Bacteroides thetaiotaomicron sucD Succinate--CoA ligase

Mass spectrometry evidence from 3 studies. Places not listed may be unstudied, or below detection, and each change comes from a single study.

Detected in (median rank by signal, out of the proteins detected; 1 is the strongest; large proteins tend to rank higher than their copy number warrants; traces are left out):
* cultured cells (Bacteroides thetaiotaomicron with Agathobacter rectalis)	#1100 of 2000 (1 study)
* cultured cells	#1200 of 2000 (3 studies, 1000 to 1300)

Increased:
* egg-white protein vs glucose as sole carbon source — Bacteroides thetaiotaomicron VPI-5482 cultures in minimal medium — 5.1× (n=3)
* mucin vs glucose as sole carbon source — Bacteroides thetaiotaomicron VPI-5482 cultures in minimal medium — 5.1× (n=3)
* soy protein vs glucose as sole carbon source — Bacteroides thetaiotaomicron VPI-5482 cultures in minimal medium — 4.1× (n=3)
* yeast protein vs glucose as sole carbon source — Bacteroides thetaiotaomicron VPI-5482 cultures in minimal medium — 3.4× (n=3)
* BT1221 (G6PDH) deletion vs wild type — whole cells of Bacteroides thetaiotaomicron VPI-5482 — 3.4× (n=6)
* rokA (glucokinase) deletion vs wild type — whole cells of Bacteroides thetaiotaomicron VPI-5482 — 6.5× (n=5)
* rokA deletion in ppGpp0 background vs ppGpp0 alone — whole cells of Bacteroides thetaiotaomicron VPI-5482 — 4.1× (n=6)

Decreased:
* ppGpp0 in rokA deletion vs rokA deletion alone — whole cells of Bacteroides thetaiotaomicron VPI-5482 — 1.9× (n=5)